## Vibrio natriegens proteome at high versus lowest salinity at 20 °C

Bioreactor cultures of the fast-growing marine bacterium Vibrio natriegens were grown at 20 °C at the highest salinity level (S540) or the lowest (S0) and sampled at the second time point. Under osmotic stress, many bacteria synthesize the compatible solute ectoine from aspartate or import glycine betaine.

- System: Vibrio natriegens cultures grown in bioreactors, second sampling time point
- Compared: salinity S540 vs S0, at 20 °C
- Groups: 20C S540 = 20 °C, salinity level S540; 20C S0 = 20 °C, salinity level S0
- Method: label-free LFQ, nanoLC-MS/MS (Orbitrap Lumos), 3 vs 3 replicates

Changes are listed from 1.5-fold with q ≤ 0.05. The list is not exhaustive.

Of 527 proteins tested, 23 were higher and 12 lower in “20C S540” than in “20C S0”.

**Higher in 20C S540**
Gene	Description	Fold
BA894_08440	Glycine betaine ABC transporter substrate-binding protein	57×
BA894_13465	Toluene tolerance protein	8.3×
BA894_18435	Ligand-gated channel	7.4×
BA894_04925	Uncharacterized protein	3.6×
BA894_19950	Transcriptional regulator	3.5×
BA894_09915	Diguanylate cyclase	3.4×
BA894_11300	Flagellin	3.2×
BA894_14700	DNA-binding protein	2.5×
BA894_01930	Peptidyl-prolyl cis-trans isomerase	2.4×
BA894_04960	Colicin I receptor	2.4×
BA894_20465	NrdH-redoxin	2.3×
ppc	Phosphoenolpyruvate carboxylase	2.1×
BA894_04610	Citrate synthase	2.1×
BA894_06080	Leucine-responsive transcriptional regulator	2×
BA894_10585	Glutaredoxin	2×
BA894_17000	Phosphoenolpyruvate synthase	2×
BA894_10235	Oligopeptide ABC transporter substrate-binding protein OppA	1.9×
mdh	Malate dehydrogenase	1.9×
BA894_02985	Phospho-2-dehydro-3-deoxyheptonate aldolase	1.7×

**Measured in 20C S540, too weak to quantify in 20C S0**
Gene	Protein	Replicates detected
ectC	L-ectoine synthase	3/3
BA894_08410	Aspartate kinase	3/3
BA894_08430	Glycine betaine/L-proline ABC transporter ATP-binding protein	3/3
BA894_17665	Uncharacterized protein	3/3

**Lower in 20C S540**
Gene name	Protein	Fold
BA894_13730	Aspartokinase	3.5×
rhlE	ATP-dependent RNA helicase RhlE	3.2×
gcvP	Glycine dehydrogenase (decarboxylating)	2.8×
BA894_15290	Uncharacterized protein	2.5×
zwf	Glucose-6-phosphate 1-dehydrogenase	2.2×
purD	Phosphoribosylamine--glycine ligase	1.9×
ackA	Acetate kinase	1.8×
purL	Phosphoribosylformylglycinamidine synthase	1.8×
BA894_00705	GTP-binding protein TypA	1.8×
fusA	Elongation factor G	1.7×

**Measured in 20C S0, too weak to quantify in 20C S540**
Gene	Protein	Replicates detected
rimK	Probable alpha-L-glutamate ligase	3/3
BA894_20345	Peptidase M23	3/3

L-ectoine synthase and an aspartate kinase were detected only at high salinity, alongside higher levels of the binding and ATPase subunits of a glycine betaine/proline ABC transporter. Several TCA-cycle and anaplerotic enzymes (citrate synthase, malate dehydrogenase, PEP carboxylase) are modestly higher. Glucose-6-phosphate dehydrogenase and purine synthesis enzymes are lower.